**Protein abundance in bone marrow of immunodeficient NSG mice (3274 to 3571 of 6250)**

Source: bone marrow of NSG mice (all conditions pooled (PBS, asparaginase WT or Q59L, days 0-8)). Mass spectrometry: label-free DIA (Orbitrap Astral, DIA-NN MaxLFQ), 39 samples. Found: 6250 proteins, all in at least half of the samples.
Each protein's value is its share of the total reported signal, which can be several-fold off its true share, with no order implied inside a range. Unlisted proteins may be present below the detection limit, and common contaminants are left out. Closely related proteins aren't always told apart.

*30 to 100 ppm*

| gene | protein name |
| --- | --- |
| Aaas | Aladin |
| Abcd2 | ATP-binding cassette sub-family D member 2 |
| Abhd5 | 1-acylglycerol-3-phosphate O-acyltransferase ABHD5 |
| Acacb | Acetyl-CoA carboxylase 2 |
| Acad8 | Isobutyryl-CoA dehydrogenase, mitochondrial |
| Acadsb | Short/branched chain specific acyl-CoA dehydrogenase, mitochondrial |
| Adissp | Adipose-secreted signaling protein |
| Agpat4 | 1-acyl-sn-glycerol-3-phosphate acyltransferase delta |
| Aim2 | Interferon-inducible protein AIM2 |
| Alg1 | Chitobiosyldiphosphodolichol beta-mannosyltransferase |
| Alg2 | Alpha-1,3/1,6-mannosyltransferase ALG2 |
| Ankle2 | Ankyrin repeat and LEM domain-containing protein 2 |
| Ano6 | Anoctamin-6 |
| Arf2 | ADP-ribosylation factor 2 |
| Arfgap2 | ADP-ribosylation factor GTPase-activating protein 2 |
| Arfgef1 | Brefeldin A-inhibited guanine nucleotide-exchange protein 1 |
| Ash2l | Set1/Ash2 histone methyltransferase complex subunit ASH2 |
| Atad2 | ATPase family AAA domain-containing protein 2 |
| Atl2 | Atlastin-2 |
| Atl3 | Atlastin-3 |
| Atp6ap2 | Renin receptor |
| B3GNT2 | N-acetyllactosaminide beta-1,3-N-acetylglucosaminyltransferase 2 |
| Bcas3 | BCAS3 microtubule associated cell migration factor |
| Bckdk | Branched-chain alpha-ketoacid dehydrogenase kinase |
| Bcs1l | Mitochondrial chaperone BCS1 |
| Bod1l | Biorientation of chromosomes in cell division protein 1-like 1 |
| Brox | BRO1 domain-containing protein BROX |
| Btaf1 | B-TFIID TATA-box binding protein associated factor 1 |
| Cab39l | Calcium-binding protein 39-like |
| Camk2g | Calcium/calmodulin-dependent protein kinase type II subunit gamma |
| Cant1 | Soluble calcium-activated nucleotidase 1 |
| Ccdc47 | PAT complex subunit CCDC47 |
| Ccdc88a | Girdin |
| Ccz1 | Vacuolar fusion protein CCZ1 homolog |
| Cd14 | Monocyte differentiation antigen CD14 |
| Cd200r1 | Cell surface glycoprotein CD200 receptor 1 |
| Cd38 | ADP-ribosyl cyclase/cyclic ADP-ribose hydrolase 1 |
| Cd63 | CD63 antigen |
| Cdk5 | Cyclin-dependent kinase 5 |
| Cep76 | Centrosomal protein of 76 kDa |
| Cert1 | Ceramide transfer protein |
| Cfap20 | Cilia- and flagella-associated protein 20 |
| Cfdp1 | Craniofacial development protein 1 |
| Cggbp1 | CGG triplet repeat-binding protein 1 |
| Chaf1b | Chromatin assembly factor 1 subunit B |
| Chd1l | Chromodomain-helicase-DNA-binding protein 1-like |
| Chmp2a | Charged multivesicular body protein 2a |
| Ciao2a | Cytosolic iron-sulfur assembly component 2A |
| Clca3a1 | Calcium-activated chloride channel regulator 3A-1 |
| Clptm1 | Putative lipid scramblase CLPTM1 |
| Cmah | Cytidine monophosphate-N-acetylneuraminic acid hydroxylase |
| Cog2 | Conserved oligomeric Golgi complex subunit 2 |
| Cog4 | Conserved oligomeric Golgi complex subunit 4 |
| Cog7 | Conserved oligomeric Golgi complex subunit 7 |
| Col6a1 | Collagen alpha-1(VI) chain |
| Creld2 | Protein disulfide isomerase Creld2 |
| Crot | Peroxisomal carnitine O-octanoyltransferase |
| Cyb5r1 | NADH-cytochrome b5 reductase 1 |
| D2hgdh | D-2-hydroxyglutarate dehydrogenase, mitochondrial |
| Dcun1d1 | DCN1-like protein 1 |
| Derpc | Decreased expression in renal and prostate cancer protein |
| Dhcr7 | 7-dehydrocholesterol reductase |
| Dhodh | Dihydroorotate dehydrogenase (quinone), mitochondrial |
| Dhx58 | ATP-dependent RNA helicase DHX58 |
| Diaph2 | Protein diaphanous homolog 2 |
| Dmxl1 | DmX-like protein 1 |
| Dna2 | DNA replication ATP-dependent helicase/nuclease DNA2 |
| Dnaja4 | DnaJ homolog subfamily A member 4 |
| Dpy19l1 | Protein C-mannosyl-transferase DPY19L1 |
| Dusp3 | Dual specificity protein phosphatase 3 |
| Dym | Dymeclin |
| Ecsit | Evolutionarily conserved signaling intermediate in Toll pathway, mitochondrial |
| Eed | Polycomb protein EED |
| Eif2s3y | Eukaryotic translation initiation factor 2 subunit 3, Y-linked |
| Emb | Embigin |
| Eml3 | Echinoderm microtubule-associated protein-like 3 |
| Endod1 | Endonuclease domain-containing 1 protein |
| Epb41l1 | Band 4.1-like protein 1 |
| Epdr1 | Mammalian ependymin-related protein 1 |
| Ergic1 | Endoplasmic reticulum-Golgi intermediate compartment protein 1 |
| Etv6 | Transcription factor ETV6 |
| Exoc6 | Exocyst complex component 6 |
| Exosc8 | Exosome complex component RRP43 |
| Fads2 | Acyl-CoA 6-desaturase |
| Fam114a2 | Protein FAM114A2 |
| Fam136a | Protein FAM136A |
| Fhl3 | Four and a half LIM domains protein 3 |
| Fkbp10 | Peptidyl-prolyl cis-trans isomerase FKBP10 |
| Fundc2 | FUN14 domain-containing protein 2 |
| Fut8 | Alpha-(1,6)-fucosyltransferase |
| Gadd45gip1 | Large ribosomal subunit protein mL64 |
| Gatd1 | Glutamine amidotransferase-like class 1 domain-containing protein 1 |
| Gigyf2 | GRB10-interacting GYF protein 2 |
| Gmpr2 | GMP reductase 2 |
| Gosr1 | Golgi SNAP receptor complex member 1 |
| Gpaa1 | GPI-anchor transamidase component GPAA1 |
| Grwd1 | Glutamate-rich WD repeat-containing protein 1 |
| Gsta4 | Glutathione S-transferase A4 |
| Gtf3c1 | General transcription factor 3C polypeptide 1 |
| H2-DMb1 | Class II histocompatibility antigen, M beta 1 chain |
| Hacd3 | Very-long-chain (3R)-3-hydroxyacyl-CoA dehydratase 3 |
| Hbq1b | Globin d1 |
| Heatr1 | HEAT repeat-containing protein 1 |
| Herc2 | E3 ubiquitin-protein ligase HERC2 |
| Hip1r | Huntingtin-interacting protein 1-related protein |
| Hmgcs1 | Hydroxymethylglutaryl-CoA synthase, cytoplasmic |
| Hnrnph3 | Heterogeneous nuclear ribonucleoprotein H3 |
| Hspa2 | Heat shock-related 70 kDa protein 2 |
| Idi1 | Isopentenyl-diphosphate Delta-isomerase 1 |
| Iigp1 | Interferon-inducible GTPase 1 |
| Ilkap | Integrin-linked kinase-associated serine/threonine phosphatase 2C |
| Inpp4a | Inositol polyphosphate-4-phosphatase type I A |
| Ints8 | Integrator complex subunit 8 |
| Iqsec1 | IQ motif and SEC7 domain-containing protein 1 |
| Itch | E3 ubiquitin-protein ligase Itchy |
| Itga4 | Integrin alpha-4 |
| Iws1 | Protein IWS1 homolog |
| Jagn1 | Protein jagunal homolog 1 |
| Katnal1 | Katanin p60 ATPase-containing subunit A-like 1 |
| Kifc5b | Kinesin-like protein |
| Kpna6 | Importin subunit alpha-7 |
| L3hypdh | Trans-L-3-hydroxyproline dehydratase |
| Lamtor5 | Ragulator complex protein LAMTOR5 |
| Lbp | Lipopolysaccharide-binding protein |
| Llgl1 | Lethal(2) giant larvae protein homolog 1 |
| Lpcat2 | Lysophosphatidylcholine acyltransferase 2 |
| Lpp | Lipoma-preferred partner homolog |
| Lrba | Lipopolysaccharide-responsive and beige-like anchor protein |
| Lrch4 | Leucine-rich repeat and calponin homology domain-containing protein 4 |
| Lrrc8c | Volume-regulated anion channel subunit LRRC8C |
| Mad1l1 | Mitotic spindle assembly checkpoint protein MAD1 |
| Magt1 | Dolichyl-diphosphooligosaccharide--protein glycosyltransferase subunit MAGT1 |
| Map1a | Microtubule-associated protein 1A |
| Mapre2 | Microtubule-associated protein RP/EB family member 2 |
| Mbd2 | Methyl-CpG-binding domain protein 2 |
| Mepce | 7SK snRNA methylphosphate capping enzyme |
| Mkln1 | Muskelin |
| Mocs1 | Molybdenum cofactor biosynthesis protein 1 |
| Mpeg1 | Macrophage-expressed gene 1 protein |
| Mrpl1 | Large ribosomal subunit protein uL1m |
| Mrpl10 | Large ribosomal subunit protein uL10m |
| Mrpl13 | Large ribosomal subunit protein uL13m |
| Mrpl18 | Large ribosomal subunit protein uL18m |
| Mrpl19 | Large ribosomal subunit protein bL19m |
| Mrpl2 | Large ribosomal subunit protein uL2m |
| Mrpl37 | Large ribosomal subunit protein mL37 |
| Mrpl47 | Large ribosomal subunit protein uL29m |
| Mrps2 | Small ribosomal subunit protein uS2m |
| Mrps34 | Small ribosomal subunit protein mS34 |
| Mrrf | Ribosome-recycling factor, mitochondrial |
| Mta3 | Metastasis-associated protein MTA3 |
| Mthfd2 | Bifunctional methylenetetrahydrofolate dehydrogenase/cyclohydrolase, mitochondrial |
| Mtmr3 | Phosphatidylinositol-3,5-bisphosphate 3-phosphatase MTMR3 |
| Mycbp | c-Myc-binding protein |
| Mycbp2 | E3 ubiquitin-protein ligase MYCBP2 |
| Myoc | Myocilin |
| Naa20 | N-alpha-acetyltransferase 20 |
| Nanp | N-acylneuraminate-9-phosphatase |
| Ndufaf6 | NADH dehydrogenase (ubiquinone) complex I, assembly factor 6 |
| Ndufs5 | NADH dehydrogenase [ubiquinone] iron-sulfur protein 5 |
| Neb | Nebulin |
| Nfib | Nuclear factor 1 B-type |
| Nfkb1 | Nuclear factor NF-kappa-B p105 subunit |
| Nme4 | Nucleoside diphosphate kinase, mitochondrial |
| Npy | Pro-neuropeptide Y |
| Nt5dc1 | 5'-nucleotidase domain-containing protein 1 |
| Nudcd3 | NudC domain-containing protein 3 |
| Nudt14 | Uridine diphosphate glucose pyrophosphatase NUDT14 |
| Nup54 | Nuclear pore complex protein Nup54 |
| Oard1 | ADP-ribose glycohydrolase OARD1 |
| Oga | Protein O-GlcNAcase |
| Os9 | Protein OS-9 |
| Osbpl1a | Oxysterol-binding protein-related protein 1 |
| Otud6b | Deubiquitinase OTUD6B |
| Pafah2 | Platelet-activating factor acetylhydrolase 2, cytoplasmic |
| Pak1ip1 | p21-activated protein kinase-interacting protein 1 |
| Pbxip1 | Pre-B-cell leukemia transcription factor-interacting protein 1 |
| Pcbd2 | Pterin-4-alpha-carbinolamine dehydratase 2 |
| Pdp1 | [Pyruvate dehydrogenase [acetyl-transferring]]-phosphatase 1, mitochondrial |
| Phka1 | Phosphorylase b kinase regulatory subunit alpha, skeletal muscle isoform |
| Phkg1 | Phosphorylase b kinase gamma catalytic chain, skeletal muscle/heart isoform |
| Phpt1 | 14 kDa phosphohistidine phosphatase |
| Pkhd1l1 | Fibrocystin-L |
| Plpp3 | Phospholipid phosphatase 3 |
| Plscr3 | Phospholipid scramblase 3 |
| Polr2h | DNA-directed RNA polymerases I, II, and III subunit RPABC3 |
| Ppie | Peptidyl-prolyl cis-trans isomerase E |
| Ppil2 | RING-type E3 ubiquitin-protein ligase PPIL2 |
| Ppp1r18 | Phostensin |
| Pqbp1 | Polyglutamine-binding protein 1 |
| Prkd2 | Serine/threonine-protein kinase D2 |
| Prrc2c | Protein PRRC2C |
| Psmb9 | Proteasome subunit beta type-9 |
| Pum1 | Pumilio homolog 1 |
| Pum3 | Pumilio homolog 3 |
| Rab22a | Ras-related protein Rab-22A |
| Rab43 | Ras-related protein Rab-43 |
| Rab8b | Ras-related protein Rab-8B |
| Rabep2 | Rab GTPase-binding effector protein 2 |
| Rabggta | Geranylgeranyl transferase type-2 subunit alpha |
| Rad51ap1 | RAD51-associated protein 1 |
| Rai14 | Ankycorbin |
| Rars2 | Probable arginine--tRNA ligase, mitochondrial |
| Rbl1 | Retinoblastoma-like protein 1 |
| Rbm5 | RNA-binding protein 5 |
| Recql | ATP-dependent DNA helicase Q1 |
| Rfk | Riboflavin kinase |
| Rhot1 | Mitochondrial Rho GTPase 1 |
| Rin3 | Ras and Rab interactor 3 |
| Rmdn3 | Regulator of microtubule dynamics protein 3 |
| Rnf114 | E3 ubiquitin-protein ligase RNF114 |
| Rnf25 | E3 ubiquitin-protein ligase RNF25 |
| Rps6kb1 | Ribosomal protein S6 kinase beta-1 |
| Rusf1 | RUS family member 1 |
| Rwdd1 | RWD domain-containing protein 1 |
| Sart1 | U4/U6.U5 tri-snRNP-associated protein 1 |
| Scarb2 | Lysosome membrane protein 2 |
| Scrib | Protein scribble homolog |
| Sdr39u1 | Epimerase family protein SDR39U1 |
| Sec24a | Protein transport protein Sec24A |
| Sel1l | Protein sel-1 homolog 1 |
| Selenoh | Selenoprotein H |
| Septin4 | Septin-4 |
| Serpinb9 | Leukocyte elastase inhibitor |
| Sh3bgrl2 | SH3 domain-binding glutamic acid-rich-like protein 2 |
| Sik3 | Serine/threonine-protein kinase SIK3 |
| Skic3 | Superkiller complex protein 3 |
| Skic8 | Superkiller complex protein 8 |
| Slc25a20 | Mitochondrial carnitine/acylcarnitine carrier protein |
| Slc25a51 | Mitochondrial nicotinamide adenine dinucleotide transporter SLC25A51 |
| Slc66a3 | Solute carrier family 66 member 3 |
| Slfn9 | Schlafen family member 9 |
| Slmap | Sarcolemmal membrane-associated protein |
| Smpd4 | Sphingomyelin phosphodiesterase 4 |
| Snap29 | Synaptosomal-associated protein 29 |
| Snrpc | U1 small nuclear ribonucleoprotein C |
| Snta1 | Alpha-1-syntrophin |
| Srpk2 | SRSF protein kinase 2 |
| Srsf11 | Serine and arginine-rich splicing factor 11 |
| Ssu72 | RNA polymerase II subunit A C-terminal domain phosphatase SSU72 |
| St3gal1 | CMP-N-acetylneuraminate-beta-galactosamide-alpha-2,3-sialyltransferase 1 |
| Stat2 | Signal transducer and activator of transcription 2 |
| Strbp | Spermatid perinuclear RNA-binding protein |
| Strn4 | Striatin-4 |
| Sts | Steryl-sulfatase |
| Stx12 | Syntaxin-12 |
| Syngr1 | Synaptogyrin-1 |
| Synj2bp | Synaptojanin-2-binding protein |
| Tbl3 | Transducin beta-like protein 3 |
| Tes | Testin |
| Tex10 | Testis-expressed protein 10 |
| Tha1 | L-threonine aldolase |
| Themis2 | Protein THEMIS2 |
| Thtpa | Thiamine-triphosphatase |
| Timm8a1 | Mitochondrial import inner membrane translocase subunit Tim8 A |
| Tjp2 | Tight junction protein 2 |
| Tmcc2 | Transmembrane and coiled-coil domains protein 2 |
| Tmem165 | Putative divalent cation/proton antiporter TMEM165 |
| Tmem40 | Transmembrane protein 40 |
| Tmt1a | Methyltransferase like 7A1 |
| Tnpo2 | Transportin-2 |
| Tom1l1 | TOM1-like protein 1 |
| Tom1l2 | TOM1-like protein 2 |
| Top2b | DNA topoisomerase 2-beta |
| Tor4a | Torsin-4A |
| Traf2 | TNF receptor-associated factor 2 |
| Trappc10 | Trafficking protein particle complex subunit 10 |
| Trappc9 | Trafficking protein particle complex subunit 9 |
| Trim33 | E3 ubiquitin-protein ligase TRIM33 |
| Trip11 | Thyroid hormone receptor interactor 11 |
| Trmt61a | tRNA (adenine(58)-N(1))-methyltransferase catalytic subunit TRMT61A |
| Tssc4 | U5 small nuclear ribonucleoprotein TSSC4 |
| Tut7 | Terminal uridylyltransferase 7 |
| Ubap2 | Ubiquitin-associated protein 2 |
| Ube2e2 | Ubiquitin-conjugating enzyme E2 E2 |
| Ube4a | Ubiquitin conjugation factor E4 A |
| Ubr1 | E3 ubiquitin-protein ligase UBR1 |
| Ubr2 | E3 ubiquitin-protein ligase UBR2 |
| Uckl1 | Uridine-cytidine kinase-like 1 |
| Unc13d | Protein unc-13 homolog D |
| Unc45a | Protein unc-45 homolog A |
| Unc45b | Protein unc-45 homolog B |
| Upf3b | UPF3 regulator of nonsense transcripts homolog B (yeast) |
| Usp31 | ubiquitinyl hydrolase 1 |
| Virma | Protein virilizer homolog |
| Vps33a | Vacuolar protein sorting-associated protein 33A |
| Vps52 | Vacuolar protein sorting-associated protein 52 homolog |
| Washc4 | WASH complex subunit 4 |
| Wdr11 | WD repeat-containing protein 11 |
| Wdr45b | WD repeat domain phosphoinositide-interacting protein 3 |
| Wdr55 | WD repeat-containing protein 55 |
| Xrcc1 | DNA repair protein XRCC1 |
| Yif1b | Protein YIF1B |
| Ylpm1 | YLP motif-containing protein 1 |
| Zfpm1 | Zinc finger protein ZFPM1 |
| Znf638 | Zinc finger protein 638 |
| Znfx1 | NFX1-type zinc finger-containing protein 1 |
| Zwilch | Protein zwilch homolog |